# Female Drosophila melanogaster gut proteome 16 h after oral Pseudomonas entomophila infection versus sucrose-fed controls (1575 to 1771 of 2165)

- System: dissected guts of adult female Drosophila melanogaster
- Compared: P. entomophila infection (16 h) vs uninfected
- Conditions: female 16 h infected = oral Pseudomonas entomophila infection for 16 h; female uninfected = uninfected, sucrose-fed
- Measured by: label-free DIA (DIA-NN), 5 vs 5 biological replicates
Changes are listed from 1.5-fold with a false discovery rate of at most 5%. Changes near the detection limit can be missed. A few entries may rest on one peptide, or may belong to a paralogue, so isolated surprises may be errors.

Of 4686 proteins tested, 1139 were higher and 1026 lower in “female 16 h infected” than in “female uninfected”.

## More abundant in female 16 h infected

| Gene | Name | Factor | Same direction in |
| --- | --- | --- | --- |
| Spn42Da | Serpin 4 | 1.8x | 5/5 |
| Alg2 | Alpha-1,3/1,6-mannosyltransferase ALG2 | 1.8x | 5/5 |
| Synj | Phosphoinositide 5-phosphatase | 1.8x | 5/5 |
| Dmel\CG5793 | oxaloacetate tautomerase | 1.8x | 5/5 |
| Uba2 | SUMO-activating enzyme subunit | 1.8x | 5/5 |
| Ptpa | Serine/threonine-protein phosphatase 2A activator | 1.8x | 5/5 |
| Golgin84 | Golgin-84 | 1.8x | 5/5 |
| PNPase | Polyribonucleotide nucleotidyltransferase | 1.8x | 5/5 |
| Chc | Clathrin heavy chain | 1.8x | 5/5 |
| TTLL12 | LD38689p | 1.8x | 5/5 |
| Aldh7A1 | Aldehyde dehydrogenase (NAD(+)) | 1.7x | 5/5 |
| anon-EST:Posey268 | RE33981p | 1.7x | 5/5 |
| Dmel\CG32195 | Uncharacterized protein, isoform A | 1.7x | 5/5 |
| CG3857 | Protein SMG9 | 1.7x | 5/5 |
| IleRS | Isoleucine--tRNA ligase | 1.7x | 5/5 |
| Kap-alpha1 | Importin subunit alpha | 1.7x | 5/5 |
| abs | ATP-dependent RNA helicase abstrakt | 1.7x | 5/5 |
| Dmel\CG17544 | Acyl-coenzyme A oxidase | 1.7x | 5/5 |
| atl | Atlastin | 1.7x | 5/5 |
| zormin | Zormin, isoform J | 1.7x | 5/5 |
| Nup133 | Nuclear pore complex protein Nup133 | 1.7x | 5/5 |
| Fdx1 | Adrenodoxin-like protein 1, mitochondrial | 1.7x | 5/5 |
| Dmel\CG1847 | Uncharacterized protein, isoform D | 1.7x | 5/5 |
| Prx3 | Thioredoxin-dependent peroxide reductase, mitochondrial | 1.7x | 5/5 |
| Dmel\CG17919 | GH14494p | 1.7x | 4/4 |
| Mbs | Myosin binding subunit, isoform O | 1.7x | 5/5 |
| fmt | Fiery mountain, isoform D | 1.7x | 5/5 |
| nito | RNA-binding protein spenito | 1.7x | 5/5 |
| noi | Splicing factor 3A subunit 3 | 1.7x | 5/5 |
| CG3950 | Uncharacterized protein, isoform T | 1.7x | 5/5 |
| Torsin | Torsin-like protein | 1.7x | 5/5 |
| Cbp53E | Calbindin-32 | 1.7x | 5/5 |
| LKRSDH | Lysine ketoglutarate reductase/saccharopine dehydrogenase, isoform A | 1.7x | 5/5 |
| MED17 | Mediator of RNA polymerase II transcription subunit 17 | 1.7x | 5/5 |
| Actn | Alpha-actinin, sarcomeric | 1.7x | 5/5 |
| Ccdc6 | LD23434p | 1.7x | 5/5 |
| Elp3 | Elongator complex protein 3 | 1.7x | 5/5 |
| alphaSnap | Alpha-soluble NSF attachment protein | 1.7x | 5/5 |
| Dmel\CG14434 | Uncharacterized protein, isoform C | 1.7x | 5/5 |
| eEF1gamma | Elongation factor 1-gamma | 1.7x | 5/5 |
| Dmel\CG10565 | DnaJ homolog subfamily C member 2 | 1.7x | 5/5 |
| Map205 | 205 kDa microtubule-associated protein | 1.7x | 5/5 |
| GstD10 | Glutathione S transferase D10, isoform A | 1.7x | 5/5 |
| CanA-14F | Serine/threonine-protein phosphatase 2B catalytic subunit 3 | 1.7x | 5/5 |
| beta'COP | Coatomer subunit beta' | 1.7x | 5/5 |
| yrt | Moesin/ezrin/radixin homolog 1 | 1.7x | 5/5 |
| GstD8 | Glutathione S transferase D8 | 1.7x | 5/5 |
| Dmel\CG2059 | sn-1-specific diacylglycerol lipase ABHD11 | 1.7x | 5/5 |
| Su(var)205 | Heterochromatin protein 1 | 1.7x | 5/5 |
| Ar4 | LD24696p | 1.7x | 5/5 |
| CT33083 | IP11925p | 1.7x | 5/5 |
| Aldh | Aldehyde dehydrogenase | 1.7x | 5/5 |
| cora | Protein 4.1 homolog | 1.7x | 5/5 |
| EndoG | Endonuclease | 1.7x | 5/5 |
| Dmel\CG11771 | LD37516p | 1.7x | 5/5 |
| or | Adaptor protein complex AP-3 small chain sigma3 | 1.7x | 5/5 |
| RabGGTb | Geranylgeranyl transferase type-2 subunit beta | 1.7x | 5/5 |
| Dmel\CG9300 | Nucleolar protein 11 | 1.7x | 5/5 |
| Acsx4 | Acyl-CoA synthetase X4 | 1.7x | 5/5 |
| L2HGDH | L-2-hydroxyglutarate dehydrogenase, mitochondrial | 1.7x | 5/5 |
| EMC10 | ER membrane protein complex subunit 10 | 1.7x | 5/5 |
| Uck | Uridine-cytidine kinase | 1.7x | 5/5 |
| Sec31 | Secretory 31, isoform D | 1.7x | 5/5 |
| CG9286 | Protein BCCIP homolog | 1.7x | 5/5 |
| Sccpdh1 | AT14148p | 1.7x | 5/5 |
| ATPsynD | ATP synthase subunit d, mitochondrial | 1.7x | 5/5 |
| Dmel\CG17999 | GH16244p | 1.7x | 3/3 |
| Clic | Chloride intracellular channel Clic | 1.7x | 5/5 |
| GstE13 | Glutathione S transferase E13, isoform A | 1.7x | 5/5 |
| nonA | Protein no-on-transient A | 1.7x | 5/5 |
| Srp54 | LD29830p | 1.7x | 5/5 |
| Ppcs | Phosphopantothenoylcysteine synthetase, isoform C | 1.7x | 5/5 |
| Urod | Uroporphyrinogen decarboxylase | 1.7x | 5/5 |
| par-6 | LD29223p | 1.7x | 5/5 |
| Dmel\CG3746 | GEO07911p1 | 1.7x | 5/5 |
| Arp1 | Actin-related protein 1 | 1.7x | 5/5 |
| alphaTub84B/alphaTub85E | Tubulin alpha-1 chain | 1.7x | 5/5 |
| ctrip | E3 ubiquitin-protein ligase | 1.7x | 5/5 |
| beg | Probable malonyl-CoA-acyl carrier protein transacylase, mitochondrial | 1.7x | 5/5 |
| Dmel\CG9643 | Protein-lysine N-methyltransferase CG9643 | 1.7x | 3/3 |
| Sf3b6 | Splicing factor 3B subunit 6 | 1.7x | 4/4 |
| AhcyL2/AhcyL1 | Adenosylhomocysteinase-like 2 | 1.7x | 5/5 |
| alph | Alphabet, isoform E | 1.7x | 5/5 |
| Dmel\CG13667 | NADPH-dependent diflavin oxidoreductase 1 | 1.7x | 5/5 |
| Arpc1 | Actin-related protein 2/3 complex subunit | 1.7x | 5/5 |
| Rpt3 | 26S proteasome regulatory complex subunit p48A | 1.7x | 5/5 |
| mRpS25 | Small ribosomal subunit protein mS25 | 1.7x | 5/5 |
| gro | Protein groucho | 1.7x | 5/5 |
| mRpS29 | Small ribosomal subunit protein mS29 | 1.7x | 5/5 |
| Mtx2 | LD33138p | 1.7x | 5/5 |
| Dmel\CG5114 | Uncharacterized protein, isoform B | 1.7x | 5/5 |
| Nurf-38 | Inorganic pyrophosphatase | 1.7x | 5/5 |
| Dmel\CG13659 | IP11858p | 1.7x | 5/5 |
| AIMP2 | Probable aminoacyl tRNA synthase complex-interacting multifunctional protein 2 | 1.7x | 5/5 |
| Gfat1 | Glutamine--fructose-6-phosphate transaminase (isomerizing) | 1.7x | 5/5 |
| Mtmr6 | Phosphatidylinositol-3-phosphate phosphatase | 1.7x | 5/5 |
| TpnC73F | Troponin C, isoform 3 | 1.7x | 5/5 |
| Cnot4 | CCR4-NOT transcription complex subunit 4, isoform K | 1.7x | 5/5 |
| Nup107 | Nuclear pore complex protein Nup107 | 1.7x | 5/5 |

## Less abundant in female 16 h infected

| Gene name | Name | Factor | Same direction in |
| --- | --- | --- | --- |
| Fundc1 | RE45833p | 1.8x | 5/5 |
| CG6693 | J domain-containing protein CG6693 | 1.8x | 4/4 |
| RpS8 | Small ribosomal subunit protein eS8 | 1.8x | 5/5 |
| ORE-8 | GH20226p | 1.8x | 5/5 |
| Dmel\CG3277 | Protein kinase domain-containing protein | 1.8x | 5/5 |
| vimar | GTPase-GDP dissociation stimulator vimar | 1.8x | 5/5 |
| ox | Cytochrome b-c1 complex subunit 9 | 1.8x | 5/5 |
| Dmel\CG6218 | N-acetyl-D-glucosamine kinase | 1.8x | 5/5 |
| Dmel\CG17475 | Uncharacterized protein, isoform A | 1.8x | 4/4 |
| bcn92 | LYR motif-containing protein 4 homolog | 1.8x | 5/5 |
| Dip-B | Dipeptidase B, isoform A | 1.8x | 5/5 |
| sn | Protein singed | 1.8x | 5/5 |
| Polr1F | RNA polymerase I subunit F | 1.8x | 5/5 |
| Exo84 | Exocyst complex component 8 | 1.8x | 5/5 |
| Dpck | Dephospho-CoA kinase | 1.8x | 5/5 |
| hob | Protein hobbit | 1.8x | 3/3 |
| Dmel\CG10910 | Uncharacterized protein | 1.7x | 5/5 |
| mRpS21 | Mitochondrial ribosomal protein S21, isoform A | 1.7x | 5/5 |
| CNPYb | Canopy b | 1.7x | 5/5 |
| Rim2 | Mitochondrial carrier protein Rim2 | 1.7x | 5/5 |
| endos | Endosulfine, isoform A | 1.7x | 5/5 |
| Dmel\CG8311 | Dolichol kinase | 1.7x | 3/3 |
| CG15612 | Uncharacterized protein, isoform B | 1.7x | 5/5 |
| Svip | Uncharacterized protein, isoform A | 1.7x | 5/5 |
| Dmel\CG2003 | Putative inorganic phosphate cotransporter | 1.7x | 5/5 |
| Vti1b | FI17308p1 | 1.7x | 5/5 |
| l(2)34Fc | Defense protein l(2)34Fc | 1.7x | 5/5 |
| Fis1 | Mitochondrial fission 1 protein | 1.7x | 5/5 |
| IntS1 | Integrator complex subunit 1 | 1.7x | 5/5 |
| glob1 | GEO09476p1 | 1.7x | 5/5 |
| CG5181 | SOSS complex subunit B homolog | 1.7x | 5/5 |
| Dsp1 | High mobility group protein DSP1 | 1.7x | 5/5 |
| ND-MLRQ | GEO09626p1 | 1.7x | 5/5 |
| mesh | Protein mesh | 1.7x | 5/5 |
| fax | Failed axon connections | 1.7x | 5/5 |
| REPTOR | Protein CREBRF homolog | 1.7x | 3/3 |
| dsd | Distracted, isoform B | 1.7x | 5/5 |
| Cul1 | Cullin homolog 1 | 1.7x | 5/5 |
| Dmel\CG9775 | RE74585p | 1.7x | 5/5 |
| Dmel\CG34301 | GEO11065p1 | 1.7x | 5/5 |
| Dmel\CG12883 | IP04131p | 1.7x | 5/5 |
| PDZ-GEF | Dizzy isoform AII | 1.7x | 5/5 |
| CG5356 | U6 snRNA-associated Sm-like protein LSm4 | 1.7x | 5/5 |
| IntS3 | Integrator complex subunit 3 | 1.7x | 5/5 |
| Q9VU21 | Uncharacterized protein | 1.7x | 5/5 |
| nrm | Neuromusculin, isoform E | 1.7x | 5/5 |
| Myo61F | Unconventional myosin IC | 1.7x | 5/5 |
| Hml | Hemolectin, isoform A | 1.7x | 5/5 |
| Hmt-1 | ATP-binding cassette sub-family B member 6 | 1.7x | 5/5 |
| Abcd3 | ATP-binding cassette sub-family D member 3 | 1.7x | 5/5 |
| Dmel\CG5986 | Replication stress response regulator SDE2 | 1.7x | 5/5 |
| Dmel\CG7556 | GH07340p | 1.7x | 5/5 |
| Dmel\CG8468 | SD10469p | 1.7x | 5/5 |
| SelT | Thioredoxin reductase-like selenoprotein T homolog CG3887 | 1.7x | 5/5 |
| bark | Protein bark beetle | 1.7x | 5/5 |
| idc | Identity crisis | 1.7x | 5/5 |
| Bmcp | Mitochondrial uncoupling protein Bmcp | 1.7x | 5/5 |
| Hexo2 | Beta-N-acetylhexosaminidase | 1.7x | 5/5 |
| Obp99c | GEO07291p1 | 1.7x | 5/5 |
| l(3)87Df | Cytochrome c oxidase assembly protein COX20, mitochondrial | 1.7x | 5/5 |
| Pcmt | Protein-L-isoaspartate(D-aspartate) O-methyltransferase | 1.7x | 3/3 |
| Dmel\CG2540 | Gamma-glutamylcyclotransferase | 1.7x | 5/5 |
| prc | Pericardin | 1.7x | 5/5 |
| Cerk | Ceramide kinase, isoform A | 1.7x | 5/5 |
| ND-B18 | NADH dehydrogenase [ubiquinone] 1 beta subcomplex subunit 7 | 1.7x | 5/5 |
| cype | Cyclope, isoform A | 1.7x | 5/5 |
| ACSL1 | Long-chain-fatty-acid--CoA ligase | 1.7x | 5/5 |
| Dmel\CG12910 | Glycosyltransferase family 92 protein | 1.7x | 5/5 |
| Synd | Syndapin, isoform C | 1.7x | 5/5 |
| Dtd | D-aminoacyl-tRNA deacylase | 1.7x | 5/5 |
| Dmel\CG5335 | Galectin | 1.7x | 5/5 |
| arx | Gametocyte-specific factor 1 homolog | 1.7x | 5/5 |
| Rab35 | LD21953p | 1.7x | 5/5 |
| Dmel\CG10343 | GM16226p | 1.7x | 5/5 |
| Dmel\CG5805 | GH22160p | 1.7x | 5/5 |
| rnh1 | Ribonuclease H1 | 1.7x | 5/5 |
| RpS24 | 40S ribosomal protein S24 | 1.7x | 5/5 |
| Dmel\CG10559 | CHK domain-containing protein | 1.7x | 3/3 |
| BcDNA:LP07417 | LP07417p | 1.7x | 5/5 |
| Mur29B | Mucin related 29B | 1.7x | 5/5 |
| FucTC | Alpha-(1,3)-fucosyltransferase C | 1.7x | 5/5 |
| Vps2 | RH72336p | 1.7x | 5/5 |
| Calr | Calreticulin | 1.7x | 5/5 |
| CD98hc | Alpha-glucosidase | 1.7x | 5/5 |
| Rip11 | Rab11 interacting protein, isoform A | 1.7x | 4/4 |
| RpL38 | Large ribosomal subunit protein eL38 | 1.7x | 5/5 |
| Rbp1-like | Rbp1-like, isoform B | 1.7x | 4/4 |
| Rab11 | Rab11 | 1.7x | 5/5 |
| Rtf1 | RNA polymerase-associated protein Rtf1 | 1.7x | 5/5 |
| Ugt301D1 | UDP-glucuronosyltransferase | 1.7x | 2/2 |
| Cyp6u1 | Probable cytochrome P450 6u1 | 1.7x | 5/5 |
| ctp | Dynein light chain 1, cytoplasmic | 1.7x | 5/5 |
| RpL18 | Large ribosomal subunit protein eL18 | 1.7x | 5/5 |
| RpL30 | 60S ribosomal protein L30 | 1.7x | 5/5 |
| EG:100G10.1 | EG:100G10.1 protein | 1.7x | 5/5 |
| Rab18 | GH11193p | 1.7x | 5/5 |
| mRpS18A | Large ribosomal subunit protein mL66 | 1.7x | 5/5 |
| Tim23 | SD19278p | 1.7x | 5/5 |